**Chlorocebus sabaeus ZNF330 (Zinc finger protein 330)**

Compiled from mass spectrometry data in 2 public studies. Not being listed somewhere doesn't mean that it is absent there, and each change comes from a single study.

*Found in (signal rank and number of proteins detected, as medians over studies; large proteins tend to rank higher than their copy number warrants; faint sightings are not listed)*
Vero E6 cells (Chlorocebus sabaeus with Severe acute respiratory syndrome coronavirus 2); #2800 of 6100 (1 study)
Vero E6 cells; #3600 of 6100 (1 study)
COS-7 cells; #4900 of 7900 (1 study)

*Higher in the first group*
SARS-CoV-2 infection (24 h) vs mock, in Vero E6 African green monkey kidney cells: 1.3× (n=3)